## CNPY3, Protein canopy homolog 3, Sus scrofa

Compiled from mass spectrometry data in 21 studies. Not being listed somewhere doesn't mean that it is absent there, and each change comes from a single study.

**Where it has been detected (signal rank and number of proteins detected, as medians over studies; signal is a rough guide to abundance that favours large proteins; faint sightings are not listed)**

- monocyte-derived macrophages  rank 120 of 170 (1 study)
- monocyte-derived macrophages (Sus scrofa with African swine fever virus)  rank 180 of 270 (1 study)
- liver  rank 470 of 1500 (1 study)
- endometrium  rank 1400 of 5100 (1 study)
- pancreas  rank 1700 of 6500 (2 studies, 1500 to 1900)
- granulosa cells  rank 1500 of 4300 (1 study)
- liver  rank 1400 of 3700 (2 studies, 1300 to 1500)
- fermented sausage (Sus scrofa with Lactococcus lactis)  rank 1000 of 1900 (1 study)
- anterior pituitary cells  rank 1900 of 6400 (1 study)
- airway leukocytes  rank 1300 of 2400 (1 study)
- adenohypophysis  rank 1400 of 2600 (1 study)
- pituitary gland  rank 2700 of 6400 (1 study)
- lung upper lobe  rank 1800 of 2900 (1 study)
- left atrium  rank 2500 of 5200 (1 study)
- lung lower lobe  rank 1900 of 3200 (1 study)
- lung  rank 3000 of 6100 (1 study)
- heart left ventricle  rank 2300 of 3500 (1 study)
- right ventricle  rank 2900 of 5000 (1 study)
- left ventricle  rank 2900 of 5000 (1 study)
- right atrium  rank 3000 of 5200 (1 study)
- pancreatic ductal organoids  rank 3800 of 8300 (1 study)
- cerebral cortex  rank 2900 of 4600 (1 study)

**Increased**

- longissimus dorsi muscle of large-body Lijiang pigs | 6 months vs 0 months old, large-body Lijiang pigs | 1.9x (n=3)

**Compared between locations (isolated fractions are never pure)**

- gastrointestinal mucus of adult pig | jejunum vs proximal colon | 1.5x higher (n=3)